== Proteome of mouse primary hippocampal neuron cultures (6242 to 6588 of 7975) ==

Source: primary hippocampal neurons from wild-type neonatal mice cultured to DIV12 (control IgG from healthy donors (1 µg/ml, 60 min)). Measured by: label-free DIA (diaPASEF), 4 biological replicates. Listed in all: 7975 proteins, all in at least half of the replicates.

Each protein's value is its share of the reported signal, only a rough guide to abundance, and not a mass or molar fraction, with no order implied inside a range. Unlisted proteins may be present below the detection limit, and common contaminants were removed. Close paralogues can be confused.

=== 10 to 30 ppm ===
Gene	Accession	Protein
Aatf	Q9JKX4	Protein AATF
Abcc8	B2RUS7	ATP-binding cassette, sub-family C (CFTR/MRP), member 8
Abcd4	O89016	Lysosomal cobalamin transporter ABCD4
Abl1	P00520	Tyrosine-protein kinase ABL1
Acvr2a	P27038	Activin receptor type-2A
Adra2a	Q01338	Alpha-2A adrenergic receptor
Aff4	Q9ESC8	AF4/FMR2 family member 4
Alkbh5	Q3TSG4	RNA demethylase ALKBH5
Amot	Q8VHG2	Angiomotin
Anapc16	Q9CPV2	Anaphase-promoting complex subunit 16
Ankrd13c	Q3UX43	Ankyrin repeat domain-containing protein 13C
Antxr2	Q6DFX2	Anthrax toxin receptor 2
Anxa4	P97429	Annexin A4
Ap4e1	Q80V94	AP-4 complex subunit epsilon-1
Ap5z1	Q3U829	AP-5 complex subunit zeta-1
Arfrp1	Q8BXL7	ADP-ribosylation factor-related protein 1
Arih2	Q9Z1K6	E3 ubiquitin-protein ligase ARIH2
Arnt2	Q61324	Aryl hydrocarbon receptor nuclear translocator 2
Asb3	Q9WV72	Ankyrin repeat and SOCS box protein 3
Ash1l	Q99MY8	Histone-lysine N-methyltransferase ASH1L
Asphd1	Q2TA57	Aspartate beta-hydroxylase domain-containing protein 1
Atn1	O35126	Atrophin-1
Atp11c	Q9QZW0	Phospholipid-transporting ATPase 11C
B1ARW8	B1ARW8	Uncharacterized protein C1orf122 homolog
B3galnt1	Q920V1	UDP-GalNAc:beta-1,3-N-acetylgalactosaminyltransferase 1
Bbip1	J3QMK2	BBSome interacting protein 1
Becn1	O88597	Beclin-1
Bicd1	Q8BR07	Protein bicaudal D homolog 1
Birc2	Q62210	Baculoviral IAP repeat-containing protein 2
Btbd1	P58544	BTB/POZ domain-containing protein 1
Caly	Q9DCA7	Neuron-specific vesicular protein calcyon
Camk2n2	Q78WH7	Calcium/calmodulin-dependent protein kinase II inhibitor 2
Casd1	Q7TN73	N-acetylneuraminate (7)9-O-acetyltransferase
Cav1	P49817	Caveolin-1
Ccdc186	Q8C9S4	Coiled-coil domain-containing protein 186
Ccdc92b	Q5SUE3	Coiled-coil domain containing 92B
Ccnyl1	D3YUJ3	Cyclin-Y-like protein 1
Cdk1	P11440	Cyclin-dependent kinase 1
Cdk13	Q69ZA1	Cyclin-dependent kinase 13
Cds1	P98191	Phosphatidate cytidylyltransferase 1
Cers2	Q924Z4	Ceramide synthase 2
Chac2	Q9CQG1	Putative glutathione-specific gamma-glutamylcyclotransferase 2
Chd2	E9PZM4	Chromodomain-helicase-DNA-binding protein 2
Chpf	Q6IQX7	Chondroitin sulfate synthase 2
Clcn5	Q9WVD4	H(+)/Cl(-) exchange transporter 5
Clcn7	O70496	H(+)/Cl(-) exchange transporter 7
Cln6	Q3U466	Ceroid-lipofuscinosis, neuronal 6
Cntnap5a	Q0V8T9	Contactin-associated protein like 5-1
Coa8	Q9CQW7	Cytochrome c oxidase assembly factor 8
Col6a3	E9PWQ3	Collagen, type VI, alpha 3
Cpne5	Q8JZW4	Copine-5
Cpped1	Q8BFS6	Serine/threonine-protein phosphatase CPPED1
Cradd	O88843	Death domain-containing protein CRADD
Cux1	P53564	Homeobox protein cut-like 1
Cwf19l2	Q8BG79	CWF19-like protein 2
Cybrd1	Q925G2	Plasma membrane ascorbate-dependent reductase CYBRD1
Cyp4f14	Q9EP75	Leukotriene-B4 omega-hydroxylase 3
Dab1	P97318	Disabled homolog 1
Dck	P43346	Deoxycytidine kinase
Ddn	Q80TS7	Dendrin
Desi1	Q9CQT7	Desumoylating isopeptidase 1
Dhrs3	O88876	Short-chain dehydrogenase/reductase 3
Dhx8	A2A4P0	ATP-dependent RNA helicase DHX8
Dkk3	Q9QUN9	Dickkopf-related protein 3
Dlg5	E9Q9R9	Disks large homolog 5
Dnah6	E9Q0B6	Dynein, axonemal, heavy chain 6
Dnajc17	Q91WT4	DnaJ homolog subfamily C member 17
Dock6	Q8VDR9	Dedicator of cytokinesis protein 6
Dok4	Q99KE3	Docking protein 4
Dpp7	Q9ET22	Dipeptidyl peptidase 2
Drp2	Q05AA6	Dystrophin-related protein 2
Dscam	Q9ERC8	Cell adhesion molecule DSCAM
Dstyk	Q6XUX1	Dual serine/threonine and tyrosine protein kinase
Dvl3	Q61062	Segment polarity protein dishevelled homolog DVL-3
Edrf1	Q6GQV7	Erythroid differentiation-related factor 1
Eif2ak4	Q9QZ05	eIF-2-alpha kinase GCN2
Elmo1	Q8BPU7	Engulfment and cell motility protein 1
Elovl2	Q9JLJ4	Very long chain fatty acid elongase 2
Enox1	Q8BHR2	Ecto-NOX disulfide-thiol exchanger 1
Entpd2	O55026	Ectonucleoside triphosphate diphosphohydrolase 2
Ercc2	O08811	General transcription and DNA repair factor IIH helicase subunit XPD
Evi5	P97366	Ecotropic viral integration site 5 protein
Exosc10	P56960	Exosome complex component 10
Exosc2	Q8VBV3	Exosome complex component RRP4
Ext2	P70428	Exostosin-2
Fadd	Q61160	FAS-associated death domain protein
Fam185a	Q7TPD2	Protein FAM185A
Fbxo30	Q8BJL1	F-box only protein 30
Fcho1	Q8K285	F-BAR domain only protein 1
Fgf1	P61148	Fibroblast growth factor 1
Fkbp14	P59024	Peptidyl-prolyl cis-trans isomerase FKBP14
Fmo1	P50285	Flavin-containing monooxygenase 1
Foxo1	Q9R1E0	Forkhead box protein O1
Frmd5	Q6P5H6	FERM domain-containing protein 5
Fzd1	O70421	Frizzled-1
Gcfc2	Q8BKT3	Intron Large complex component GCFC2
Gnal	Q8CGK7	Guanine nucleotide-binding protein G(olf) subunit alpha
Gnl3	Q8CI11	Guanine nucleotide-binding protein-like 3
Gnptab	Q69ZN6	N-acetylglucosamine-1-phosphotransferase subunits alpha/beta
Gnptg	Q6S5C2	N-acetylglucosamine-1-phosphotransferase subunit gamma
Gpkow	Q56A08	G-patch domain and KOW motifs-containing protein
Gpr37	Q9QY42	Prosaposin receptor GPR37
Gprc5b	Q923Z0	G-protein coupled receptor family C group 5 member B
Gsdma	Q9EST1	Gasdermin-A
Gtpbp10	Q8K013	GTP-binding protein 10
Gtpbp3	Q923K4	5-taurinomethyluridine-[tRNA] synthase subunit GTPB3, mitochondrial
Gucy1a1	Q9ERL9	Guanylate cyclase soluble subunit alpha-1
Gxylt1	Q3UHH8	Glucoside xylosyltransferase 1
H2-L	P01897	H-2 class I histocompatibility antigen, L-D alpha chain
Hal	P35492	Histidine ammonia-lyase
Hdac5	Q9Z2V6	Histone deacetylase 5
Hikeshi	Q9DD02	Protein Hikeshi
Hnmt	Q91VF2	Histamine N-methyltransferase
Hsbp1	Q9CQZ1	Heat shock factor-binding protein 1
Ifrd1	P19182	Interferon-related developmental regulator 1
Ift122	Q6NWV3	Intraflagellar transport protein 122 homolog
Ift74	Q8BKE9	Intraflagellar transport protein 74 homolog
Igfbp5	Q07079	Insulin-like growth factor-binding protein 5
Ikzf5	Q8BU00	Zinc finger protein Pegasus
Ints10	Q8K2A7	Integrator complex subunit 10
Ints12	Q9D168	Integrator complex subunit 12
Ipo8	Q7TMY7	Importin-8
Irs1	P35569	Insulin receptor substrate 1
Islr	Q6GU68	Immunoglobulin superfamily containing leucine-rich repeat protein
Itga2	Q62469	Integrin alpha-2
Jam2	Q9JI59	Junctional adhesion molecule B
Jam3	Q9D8B7	Junctional adhesion molecule C
Kat2a	Q9JHD2	Histone acetyltransferase KAT2A
Kcna2	P63141	Potassium voltage-gated channel subfamily A member 2
Kcnb1	Q03717	Potassium voltage-gated channel subfamily B member 1
Kcnc1	P15388	Voltage-gated potassium channel KCNC1
Kcnc3	Q63959	Voltage-gated potassium channel KCNC3
Kcnip2	Q9JJ69	A-type potassium channel modulatory protein KCNIP2
Kctd17	E0CYQ0	Potassium channel tetramerisation domain containing 17
Kdelr1	Q99JH8	ER lumen protein-retaining receptor 1
Kdm5a	Q3UXZ9	Lysine-specific demethylase 5A
Kdm5c	P41230	Lysine-specific demethylase 5C
Kifc1	Q9QWT9	Kinesin-like protein KIFC1
Klhdc4	Q921I2	Kelch domain-containing protein 4
Klhl20	Q8VCK5	Kelch-like protein 20
Klhl3	E0CZ16	Kelch-like protein 3
Kti12	Q9D1R2	Protein KTI12 homolog
Kxd1	Q80XH1	KxDL motif-containing protein 1
Leng8	Q8CBY3	Leukocyte receptor cluster member 8 homolog
Lig1	P37913	DNA ligase 1
Lipe	P54310	Hormone-sensitive lipase
Lix1	Q6P566	Protein limb expression 1 homolog
Llph	Q9D945	Protein LLP homolog
Lonrf2	F6ZE64	LON peptidase N-terminal domain and ring finger 2
Lrrc24	Q8BHA1	Leucine-rich repeat-containing protein 24
Lrrc4	Q99PH1	Leucine-rich repeat-containing protein 4
Lrrc41	Q8K1C9	Leucine-rich repeat-containing protein 41
Lztr1	Q9CQ33	Leucine-zipper-like transcriptional regulator 1
Mad1l1	Q9WTX8	Mitotic spindle assembly checkpoint protein MAD1
Mak16	Q8BGS0	Protein MAK16 homolog
Map2k3	O09110	Dual specificity mitogen-activated protein kinase kinase 3
Map3k12	Q60700	Mitogen-activated protein kinase kinase kinase 12
Mapda	Q80SY6	N6-Methyl-AMP deaminase
Mapkbp1	Q6NS57	Mitogen-activated protein kinase-binding protein 1
Mcc	G3UW40	Mutated in colorectal cancers
Med18	Q9CZ82	Mediator of RNA polymerase II transcription subunit 18
Med8	Q9D7W5	Mediator of RNA polymerase II transcription subunit 8
Megf9	Q8BH27	Multiple epidermal growth factor-like domains protein 9
Mfhas1	Q3V1N1	Malignant fibrous histiocytoma-amplified sequence 1 homolog
Mfsd2a	Q9DA75	Sodium-dependent lysophosphatidylcholine symporter 1
Mgat2	Q921V5	Alpha-1,6-mannosyl-glycoprotein 2-beta-N-acetylglucosaminyltransferase
Mgat4b	Q812F8	Alpha-1,3-mannosyl-glycoprotein 4-beta-N-acetylglucosaminyltransferase B
Mlip	Q5FW52	Muscular LMNA-interacting protein
Mnat1	P51949	CDK-activating kinase assembly factor MAT1
Morc2a	Q69ZX6	ATPase MORC2A
Morc3	F7BJB9	MORC family CW-type zinc finger protein 3
Moxd1	Q9CXI3	DBH-like monooxygenase protein 1
Mrm3	Q5ND52	rRNA methyltransferase 3, mitochondrial
Mterf3	Q8R3J4	Transcription termination factor 3, mitochondrial
Mtus2	Q3UHD3	Microtubule-associated tumor suppressor candidate 2 homolog
Mvb12a	Q78HU3	Multivesicular body subunit 12A
Myo9b	Q9QY06	Unconventional myosin-IXb
Napepld	Q8BH82	N-acyl-phosphatidylethanolamine-hydrolyzing phospholipase D
Natd1	Q9DBW3	Protein NATD1
Ncapg	E9PWG6	Non-SMC condensin I complex, subunit G
Ndfip1	Q8R0W6	NEDD4 family-interacting protein 1
Ndfip2	Q91ZP6	NEDD4 family-interacting protein 2
Neurod6	P48986	Neurogenic differentiation factor 6
Nfkb2	Q9WTK5	Nuclear factor NF-kappa-B p100 subunit
Nfx1	B1AY10	Transcriptional repressor NF-X1
Nkain3	Q3URJ8	Sodium/potassium-transporting ATPase subunit beta-1-interacting protein 3
Nkpd1	Q0VF94	NTPase KAP family P-loop domain-containing protein 1
Nr2c2ap	Q3TV70	Nuclear receptor 2C2-associated protein
Nrf1	Q9WU00	Nuclear respiratory factor 1
Nsd1	O88491	Histone-lysine N-methyltransferase, H3 lysine-36 specific
Nub1	P54729	NEDD8 ultimate buster 1
Nudt13	Q8JZU0	NAD(P)H pyrophosphatase NUDT13, mitochondrial
Nudt17	Q9CWD3	m7GpppN-mRNA hydrolase NUDT17
Nup160	Q9Z0W3	Nuclear pore complex protein Nup160
Nup37	Q9CWU9	Nucleoporin Nup37
Olig1	Q9JKN5	Oligodendrocyte transcription factor 1
Orai1	Q8BWG9	Calcium release-activated calcium channel protein 1
Osmr	O70458	Oncostatin-M-specific receptor subunit beta
Otub2	Q9CQX0	Ubiquitin thioesterase OTUB2
Otulin	Q3UCV8	Ubiquitin thioesterase otulin
Pacc1	Q9D771	Proton-activated chloride channel
Panx2	Q6IMP4	Pannexin-2
Paox	Q8C0L6	Peroxisomal N(1)-acetyl-spermine/spermidine oxidase
Pard3	Q99NH2	Partitioning defective 3 homolog
Parn	Q8VDG3	Poly(A)-specific ribonuclease PARN
Parp3	Q3ULW8	Protein mono-ADP-ribosyltransferase PARP3
Pbx1	P41778	Pre-B-cell leukemia transcription factor 1
Pcbd2	Q9CZL5	Pterin-4-alpha-carbinolamine dehydratase 2
Pcdhga2	Q91XY6	Protocadherin gamma A2
Pcdhga3	Q91XY5	Protocadherin gamma A3
Pcdhga9	Q91XX9	Protocadherin gamma A9
Pcf11	G3X9Z4	Pre-mRNA cleavage complex 2 protein Pcf11
Pcm1	Q9R0L6	Pericentriolar material 1 protein
Pdzd11	Q9CZG9	PDZ domain-containing protein 11
Phf21a	Q6ZPK0	PHD finger protein 21A
Phospho1	Q8R2H9	Phosphoethanolamine/phosphocholine phosphatase
Pigo	Q9JJI6	GPI ethanolamine phosphate transferase 3, catalytic subunit
Pigx	Q99LV7	GPI alpha-1,4-mannosyltransferase I, stabilizing subunit
Pik3cd	O35904	Phosphatidylinositol 4,5-bisphosphate 3-kinase catalytic subunit delta isoform
Pkp2	Q9CQ73	Plakophilin-2
Pla2g15	Q8VEB4	Lysosomal phospholipase A and acyltransferase
Plcb4	Q91UZ1	1-phosphatidylinositol 4,5-bisphosphate phosphodiesterase
Plekha3	Q9ERS4	Pleckstrin homology domain-containing family A member 3
Poglut3	G5E897	Protein O-glucosyltransferase 3
Polg2	Q9QZM2	DNA polymerase subunit gamma-2
Polr2d	Q9D7M8	DNA-directed RNA polymerase II subunit RPB4
Pomp	Q9CQT5	Proteasome maturation protein
Pomt1	Q8R2R1	Protein O-mannosyl-transferase 1
Ppp1r18	Q8BQ30	Phostensin
Ppp1r3e	Q8BRJ4	Protein phosphatase 1 regulatory subunit 3E
Prkcq	Q02111	Protein kinase C theta type
Prkd1	Q62101	Serine/threonine-protein kinase D1
Prorp	Q8JZY4	Mitochondrial ribonuclease P catalytic subunit
Prox1	P48437	Prospero homeobox protein 1
Prpf18	Q8BM39	Pre-mRNA-splicing factor 18
Ptgr1	Q91YR9	Prostaglandin reductase 1
Pxmp2	P42925	Peroxisomal membrane protein 2
Q3TQI7	Q3TQI7	Splicing factor C9orf78 homolog
Q8BN57	Q8BN57	Protein C3orf33 homolog
Q8R3Y5	Q8R3Y5	Uncharacterized protein C19orf47 homolog
Rab43	Q8CG50	Ras-related protein Rab-43
Rabggtb	P53612	Geranylgeranyl transferase type-2 subunit beta
Rb1	P13405	Retinoblastoma-associated protein
Rbm27	Q5SFM8	RNA-binding protein 27
Rbm7	Q9CQT2	RNA-binding protein 7
Rcbtb1	Q6NXM2	RCC1 and BTB domain-containing protein 1
Rcc1l	Q9CYF5	RCC1-like G exchanging factor-like protein
Rcor1	Q8CFE3	REST corepressor 1
Rfc1	P35601	Replication factor C subunit 1
Rfc2	Q9WUK4	Replication factor C subunit 2
Rgl2	Q61193	Ral guanine nucleotide dissociation stimulator-like 2
Rgmb	Q7TQ33	Repulsive guidance molecule B
Rhbdf1	Q6PIX5	Inactive rhomboid protein 1
Rin1	Q921Q7	Ras and Rab interactor 1
Ring1	O35730	E3 ubiquitin-protein ligase RING1
Rint1	Q8BZ36	RAD50-interacting protein 1
Ripor2	Q80U16	Rho family-interacting cell polarization regulator 2
Rmdn2	Q8BSE0	Regulator of microtubule dynamics protein 2
Rnf114	Q9ET26	E3 ubiquitin-protein ligase RNF114
Rnf31	Q924T7	E3 ubiquitin-protein ligase RNF31
Rpia	P47968	Ribose-5-phosphate isomerase
Rpp40	Q8R1F9	Ribonuclease P protein subunit p40
Rragb	Q6NTA4	Ras-related GTP-binding protein B
Rusc1	Q8BG26	AP-4 complex accessory subunit RUSC1
Sap130	Q8BIH0	Histone deacetylase complex subunit SAP130
Sema3e	P70275	Semaphorin-3E
Sema4c	Q64151	Semaphorin-4C
Sepsecs	Q6P6M7	O-phosphoseryl-tRNA(Sec) selenium transferase
Septin10	Q8C650	Septin-10
Sesn3	Q9CYP7	Sestrin-3
Setd1a	E9PYH6	Histone-lysine N-methyltransferase SETD1A
Sgsh	Q9EQ08	Heparan N-sulfatase
Sh3bgrl2	Q8BG73	SH3 domain-binding glutamic acid-rich-like protein 2
Sh3bp5l	Q99LH9	SH3 domain-binding protein 5-like
Sik2	Q8CFH6	Serine/threonine-protein kinase SIK2
Sirt4	Q8R216	NAD-dependent protein lipoamidase sirtuin-4, mitochondrial
Slc16a2	O70324	Monocarboxylate transporter 8
Slc25a24	Q8BMD8	Mitochondrial adenyl nucleotide antiporter SLC25A24
Slc37a2	Q9WU81	Glucose-6-phosphate exchanger SLC37A2
Slc43a2	Q8CGA3	Large neutral amino acids transporter small subunit 4
Slc49a4	Q8BFQ6	Solute carrier family 49 member 4
Slc8a3	S4R2P9	Sodium/calcium exchanger 3
Snn	P61807	Stannin
Snupn	Q80W37	Snurportin-1
Snx8	Q8CFD4	Sorting nexin-8
Spart	Q8R1X6	Spartin
Spock3	Q8BKV0	Testican-3
Spry2	Q9QXV8	Protein sprouty homolog 2
Spryd3	E9Q9B3	SPRY domain containing 3
Srbd1	Q497V5	S1 RNA-binding domain-containing protein 1
St3gal2	Q11204	CMP-N-acetylneuraminate-beta-galactosamide-alpha-2,3-sialyltransferase 2
Stard3	Q61542	StAR-related lipid transfer protein 3
Stat2	Q9WVL2	Signal transducer and activator of transcription 2
Stk38l	Q7TSE6	Serine/threonine-protein kinase 38-like
Suox	Q8R086	Sulfite oxidase, mitochondrial
Supt3	Q8BVY4	SPT3, SAGA and STAGA complex component
Tapbp	Q9R233	Tapasin
Tarbp1	E9Q368	tRNA (guanosine(18)-2'-O)-methyltransferase TARBP1
Tbc1d9	Q3UYK3	TBC1 domain family member 9
Tlcd1	Q99JT6	TLC domain-containing protein 1
Tmem109	Q3UBX0	Voltage-gated monoatomic cation channel TMEM109
Tmem129	Q8K304	E3 ubiquitin-protein ligase TM129
Tmem130	Q6NXM3	Transmembrane protein 130
Tmem135	Q9CYV5	Transmembrane protein 135
Tmem145	Q8C4U2	Transmembrane protein 145
Tmem161a	Q8VCA6	Transmembrane protein 161A
Tmem223	Q9CQE2	Transmembrane protein 223
Tmem62	Q8BXJ9	Transmembrane protein 62
Tmem87b	Q8BKU8	Transmembrane protein 87B
Tnrc6a	Q3UHK8	Trinucleotide repeat-containing gene 6A protein
Traf2	P39429	TNF receptor-associated factor 2
Trak1	Q6PD31	Trafficking kinesin-binding protein 1
Trim26	Q99PN3	Tripartite motif-containing protein 26
Trim36	Q80WG7	E3 ubiquitin-protein ligase Trim36
Trip4	Q9QXN3	Activating signal cointegrator 1
Triqk	B2B9E1	Triple QxxK/R motif-containing protein
Trp53i11	Q4QQM4	Tumor protein p53-inducible protein 11
Tspan31	Q9CQ88	Tetraspanin-31
Tyw1	Q8BJM7	S-adenosyl-L-methionine-dependent tRNA 4-demethylwyosine synthase TYW1
Ubr7	Q8BU04	Putative E3 ubiquitin-protein ligase UBR7
Uck2	Q99PM9	Uridine-cytidine kinase 2
Uhrf2	Q7TMI3	E3 ubiquitin-protein ligase UHRF2
Ulk2	Q9QY01	Serine/threonine-protein kinase ULK2
Unc119b	Q8C4B4	Protein unc-119 homolog B
Unc13b	Q9Z1N9	Protein unc-13 homolog B
Unk	Q8BL48	RING finger protein unkempt homolog
Usf1	Q61069	Upstream stimulatory factor 1
Usp16	Q99LG0	Ubiquitin carboxyl-terminal hydrolase 16
Uxs1	Q91XL3	UDP-glucuronic acid decarboxylase 1
Vstm2l	Q6PDS0	V-set and transmembrane domain-containing protein 2-like protein
Wasf2	Q8BH43	Actin-binding protein WASF2
Wdr35	Q8BND3	WD repeat-containing protein 35
Wdr70	Q3TWF6	WD repeat-containing protein 70
Wdr74	Q8VCG3	WD repeat-containing protein 74
Wdr83	Q9DAJ4	WD repeat domain-containing protein 83
Wdtc1	Q80ZK9	WD and tetratricopeptide repeats protein 1
Wnt7b	P28047	Protein Wnt-7b
Ydjc	Q14BV6	Carbohydrate deacetylase
Yes1	Q04736	Tyrosine-protein kinase Yes
Ypel5	P62700	Protein yippee-like 5
Yrdc	Q3U5F4	Threonylcarbamoyl-AMP synthase
Zc3hc1	Q80YV2	Zinc finger C3HC-type protein 1
Zfc3h1	B2RT41	Zinc finger, C3H1-type containing
Zfp512b	Q6PHP4	Zinc finger protein 512B
Zmat2	Q9CPW7	Zinc finger matrin-type protein 2
Zmym4	A2A791	Zinc finger MYM-type protein 4
Znf787	Q8BIF9	Zinc finger protein 787